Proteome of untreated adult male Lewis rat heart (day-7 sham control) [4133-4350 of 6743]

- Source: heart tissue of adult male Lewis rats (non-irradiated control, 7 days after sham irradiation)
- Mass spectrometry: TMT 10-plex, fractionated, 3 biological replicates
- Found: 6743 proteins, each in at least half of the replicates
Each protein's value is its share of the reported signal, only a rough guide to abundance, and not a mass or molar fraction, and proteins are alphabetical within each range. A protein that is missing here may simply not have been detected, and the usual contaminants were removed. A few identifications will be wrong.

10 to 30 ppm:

| symbol | protein name |
| --- | --- |
| A0A0G2JUY4 | Uncharacterized protein |
| Abcc3 | Canalicular multispecific organic anion transporter 2 |
| Abhd14b | Putative protein-lysine deacylase ABHD14B |
| Abhd6 | Monoacylglycerol lipase ABHD6 |
| Acap2 | Arf-GAP with coiled-coil, ANK repeat and PH domain-containing protein 2 |
| Acsl3 | Fatty acid CoA ligase Acsl3 |
| Agfg2 | ArfGAP with FG repeats 2 |
| Agpat2 | 1-acyl-sn-glycerol-3-phosphate acyltransferase |
| Agpat4 | 1-acyl-sn-glycerol-3-phosphate acyltransferase delta |
| Anapc2 | Anapc2 protein |
| Anapc5 | Anaphase-promoting complex subunit 5 |
| Apom | Apolipoprotein M |
| Arap3 | ArfGAP with RhoGAP domain, ankyrin repeat and PH domain 3 |
| Arid1b | AT-rich interaction domain 1B |
| Arl2 | ADP-ribosylation factor-like protein 2 |
| Arrb2 | Beta-arrestin-2 |
| B3glct | Beta 3-glucosyltransferase |
| Babam1 | BRISC and BRCA1-A complex member 1 |
| Bag1 | BAG family molecular chaperone regulator 1 |
| Baiap2 | BAR/IMD domain-containing adapter protein 2 |
| Bloc1s2 | Biogenesis of lysosome-related organelles complex-1 subunit 2 |
| Bloc1s5 | Biogenesis of lysosome-related organelles complex 1 subunit 5 |
| Bod1l1 | Biorientation of chromosomes in cell division 1-like 1 |
| Cadm3 | Cell adhesion molecule 3 |
| Cd2bp2 | CD2 antigen (Cytoplasmic tail) binding protein 2 (Predicted), isoform CRA_a |
| Cdkn1b | Cyclin dependent kinase inhibitor |
| Cemip2 | Transmembrane protein 2 |
| Cetn2 | Centrin 2 |
| Chchd4 | Mitochondrial intermembrane space import and assembly protein 40 |
| Chd8 | Chromodomain-helicase-DNA-binding protein 8 |
| Chmp4b | Charged multivesicular body protein 4B |
| Chmp6 | Charged multivesicular body protein 6 |
| Cirbp | Cold inducible RNA binding protein |
| Cnst | Consortin, connexin sorting protein |
| Coa6 | Cytochrome c oxidase assembly factor 6 homolog |
| Col16a1 | Collagen type XVI alpha 1 chain |
| Cpeb3 | Cytoplasmic polyadenylation element-binding protein 3 |
| Cplx2 | Complexin-2 |
| Creb1 | Cyclic AMP-responsive element-binding protein 1 |
| Csrp2 | Cysteine and glycine-rich protein 2 |
| D3ZZ08 | Uncharacterized protein |
| Ddi2 | DNA damage-inducible 1 homolog 2 |
| Ddx39a | ATP-dependent RNA helicase DDX39A |
| Ddx42 | DEAD (Asp-Glu-Ala-Asp) box polypeptide 42 (Predicted) |
| Dennd5a | DENN domain-containing protein 5A |
| Dhrs1 | Dehydrogenase/reductase (SDR family) member 1 |
| Dis3l2 | DIS3-like exonuclease 2 |
| Dnajc2 | DnaJ homolog subfamily C member 2 |
| Dopey2 | Dopey family member 2 |
| Dpagt1 | Dolichyl-phosphate (UDP-N-acetylglucosamine) N-acetylglucosaminephosphotransferase 1 (GlcNAc-1-P transferase) |
| Ei24 | Etoposide-induced protein 2.4 homolog |
| Engase | Endo-beta-N-acetylglucosaminidase |
| Enpp4 | Ectonucleotide pyrophosphatase/phosphodiesterase 4 |
| Eny2 | Transcription and mRNA export factor ENY2 |
| Ergic3 | ERGIC and golgi 3 |
| Extl3 | Exostoses (Multiple)-like 3, isoform CRA_a |
| F10 | Coagulation factor X |
| Fads6 | Fatty acid desaturase 6 |
| Fam20b | FAM20B, glycosaminoglycan xylosylkinase |
| Fam3c | Protein FAM3C |
| Fam45a | Family with sequence similarity 45, member A |
| Fam98c | Family with sequence similarity 98, member C |
| Fastkd1 | FAST kinase domains 1 |
| Fbxl17 | F-box and leucine-rich repeat protein 17 |
| Fbxl8 | F-box and leucine-rich repeat protein 8 |
| Fgf1 | Fibroblast growth factor 1 |
| Frmd5 | FERM domain-containing 5 |
| Fundc1 | FUN14 domain-containing protein 1 |
| Gabarap | Gamma-aminobutyric acid receptor-associated protein |
| Ganc | Glucosidase, alpha |
| Gbp6 | Guanylate-binding protein family member 6 |
| Gga3 | Golgi associated, gamma adaptin ear containing, ARF binding protein 3 (Predicted) |
| Ggct | Gamma-glutamyl cyclotransferase |
| Ggcx | Gamma-glutamyl carboxylase |
| Gigyf2 | Uncharacterized protein |
| Glyctk | Glycerate kinase |
| Golph3 | Golgi phosphoprotein 3 |
| Gpc6 | Glypican 6 |
| Gpr108 | Protein GPR108 |
| Grhpr | Glyoxylate and hydroxypyruvate reductase |
| Gstm5 | Glutathione S-transferase Mu 5 |
| Hacl1 | 2-hydroxyacyl-CoA lyase 1 |
| Hcls1 | Hematopoietic cell-specific LYN substrate 1 |
| Hdac7 | Histone deacetylase |
| Hif1an | Hif1an protein |
| Higd2al1 | HIG1 hypoxia inducible domain family, member 2A-like 1 |
| Impact | Protein IMPACT |
| Itpa | Inosine triphosphate pyrophosphatase |
| Kalrn | Kalirin |
| Kcnj5 | G protein-activated inward rectifier potassium channel 4 |
| Kdelr1 | ER lumen protein-retaining receptor 1 |
| Kif3b | Kinesin-like protein |
| Kti12 | Protein KTI12 homolog |
| Lemd3 | LEM domain-containing 3 |
| Lgals8 | Galectin |
| Lin28b | Lin-28 homolog B |
| Lipa | Lysosomal acid lipase/cholesteryl ester hydrolase |
| LOC688286 | Similar to threonine aldolase 1 |
| Lrig1 | Leucine-rich repeats and immunoglobulin-like domains 1 |
| Mark3 | MAP/microtubule affinity-regulating kinase 3 |
| Matn2 | Matrilin 2 |
| Mfap1a | Inositol hexakisphosphate and diphosphoinositol-pentakisphosphate kinase 1 |
| Mien1 | Migration and invasion enhancer 1 |
| Mkrn2 | Makorin, ring finger protein, 2 |
| Mre11 | Double-strand break repair protein MRE11 |
| Mrps14 | Mitochondrial ribosomal protein S14 |
| Mxra7 | Matrix-remodeling-associated 7 |
| Myct1 | Myc target 1 |
| Myd88 | Myeloid differentiation primary response protein MyD88 |
| Myo1f | Myosin IF |
| Nagk | N-acetyl-D-glucosamine kinase |
| Ncald | Neurocalcin-delta |
| Nckipsd | NCK-interacting protein with SH3 domain |
| Ncs1 | Neuronal calcium sensor 1 |
| Nop2 | NOP2 nucleolar protein |
| Nt5c3b | 7-methylguanosine phosphate-specific 5'-nucleotidase |
| Nup85 | Nuclear pore complex protein Nup85 |
| Ogfr | Ogfr protein |
| Osbpl2 | Oxysterol-binding protein |
| Ostm1 | Osteopetrosis-associated transmembrane protein 1 |
| P20767 | Ig lambda-2 chain C region |
| Pcdh1 | Protocadherin 1 |
| Pcnp | PEST proteolytic signal-containing nuclear protein |
| Pde4a | 3',5'-cyclic-AMP phosphodiesterase 4A |
| Pdk3 | Pdk3 protein |
| Pdss2 | All trans-polyprenyl-diphosphate synthase PDSS2 |
| Pdxdc1 | Pyridoxal-dependent decarboxylase domain-containing 1 |
| Pex26 | Peroxisomal biogenesis factor 26 |
| Pip5k1a | Phosphatidylinositol 4-phosphate 5-kinase type-1 alpha |
| Plat | Tissue-type plasminogen activator |
| Plcb1 | 1-phosphatidylinositol 4,5-bisphosphate phosphodiesterase beta-1 |
| Plp1 | Myelin proteolipid protein |
| Plpp7 | Inactive phospholipid phosphatase 7 |
| Polb | DNA polymerase beta |
| Polr2d | Polymerase (RNA) II (DNA directed) polypeptide D (Predicted) |
| Ppan | Peter pan homolog (Drosophila) |
| Ppp1r9a | Neurabin-1 |
| Ppp1r9b | Neurabin-2 |
| Prex2 | Phosphatidylinositol-3,4,5-trisphosphate-dependent Rac exchange factor 2 |
| Ptbp2 | Polypyrimidine tract-binding protein 2 |
| Ptdss2 | Phosphatidylserine synthase 2 |
| Ptpn2 | Tyrosine-protein phosphatase non-receptor type 2 |
| Pus1 | Pseudouridylate synthase 1 homolog |
| Pxmp2 | Peroxisomal membrane protein 2 |
| Pym1 | PYM homolog 1, exon junction complex-associated factor |
| Q4G028 | KASH domain-containing protein |
| Q9EPT7 | Prothrombinase FGL2 |
| Rab2b | RAB2B, member RAS oncogene family |
| Rab32 | RAB32, member RAS oncogene family |
| Rab4b | Ras-related protein Rab-4B |
| Rapgef3 | Rap guanine nucleotide exchange factor (GEF) 3 |
| Rarres2 | Retinoic acid receptor responder (Tazarotene induced) 2 |
| Rbfa | RCG20569, isoform CRA_b |
| Rbm12 | RCG37481, isoform CRA_a |
| Rbm38 | RNA-binding motif protein 38 |
| Rbmxrtl | RNA-binding motif protein, X chromosome retrogene-like |
| RGD1560334_predicted | Similar to Myosin light chain 1 slow a (Predicted) |
| Rnps1 | RNA-binding protein with serine-rich domain 1 |
| Rpap3 | RNA polymerase II-associated protein 3 |
| Rpl22l1 | RCG41580, isoform CRA_a |
| Sdccag1 | Sdccag1 protein |
| Sdf2l1 | Stromal cell-derived factor 2-like 1 |
| Sec23b | Sec23 homolog B, coat complex II component |
| Sh3bp5 | SH3 domain-binding protein 5 |
| Sike1 | Suppressor of IKBKE 1 |
| Sirpa | Sirpa protein |
| Slc15a4 | Solute carrier family 15 member 4 |
| Slc25a25 | Mitochondrial adenyl nucleotide antiporter SLC25A25 |
| Slc25a40 | Mitochondrial glutathione transporter SLC25A40 |
| Slc25a45 | RCG47981, isoform CRA_a |
| Slc27a4 | Solute carrier family 27 (Fatty acid transporter), member 4 |
| Slc30a1 | Proton-coupled zinc antiporter SLC30A1 |
| Slc9a1 | Sodium/hydrogen exchanger 1 |
| Smad1 | Mothers against decapentaplegic homolog |
| Smad4 | Mothers against decapentaplegic homolog 4 |
| Smpd1 | Sphingomyelin phosphodiesterase |
| Smpd2 | Sphingomyelin phosphodiesterase 2 |
| Spats2l | SPATS2-like protein |
| Srp14 | RCG26543, isoform CRA_b |
| Ssr3 | Translocon-associated protein subunit gamma |
| Stard13 | StAR-related lipid transfer domain-containing 13 |
| Strip2 | Striatin-interacting proteins 2 |
| Stx17 | Syntaxin-17 |
| Syn1 | Synapsin-1 |
| Tacc1 | Transforming, acidic coiled-coil-containing protein 1 |
| Tbc1d2b | TBC1 domain family, member 2B |
| Tcn2 | Transcobalamin 2, isoform CRA_a |
| Tecpr1 | Tectonin beta-propeller repeat-containing protein 1 |
| Thtpa | Thiamine-triphosphatase |
| Tmcc3 | Transmembrane and coiled-coil domain family 3 |
| Tmem159 | Promethin |
| Tmem189 | Tmem189 protein |
| Tmem41a | LOC681708 protein |
| Tmem9b | TMEM9 domain family, member B |
| Tnni1 | Troponin I, slow skeletal muscle |
| Tprg1l | Tumor protein p63-regulated gene 1-like protein |
| Trappc13 | Trafficking protein particle complex subunit 13 |
| Trim21 | Tripartite motif protein 21 (Predicted), isoform CRA_a |
| Tspo | Translocator protein |
| Ttc3 | E3 ubiquitin-protein ligase TTC3 |
| Ttyh3 | Protein tweety homolog |
| Tubb6 | Tubulin beta chain |
| Txnl4a | Similar to DNA segment, Chr 18, Wayne State University 98, expressed (Predicted), isoform CRA_b |
| Ubl5 | Ubiquitin-Like 5 Protein, isoform CRA_a |
| Ubqln2 | Ubiquilin 2 |
| Uck1 | Uridine-cytidine kinase |
| Ucp3 | Putative mitochondrial transporter UCP3 |
| Vav2 | Vav guanine nucleotide exchange factor 2 |
| Vcpip1 | Deubiquitinating protein VCPIP1 |
| Vps37c | VPS37C, ESCRT-I subunit |
| Vps53 | VPS53 GARP complex subunit |
| Vsig10 | V-set and immunoglobulin domain-containing 10 |
| Wdr20 | WD repeat domain 20 |
| Wdr33 | WD repeat domain 33 |
| Wdr91 | WD repeat-containing protein 91 |
| Wnt-11 | Protein Wnt |
| Xrcc4 | X-ray repair complementing defective repair in Chinese hamster cells 4 |
| Zbtb8os | Zinc finger and BTB domain-containing 8 opposite strand |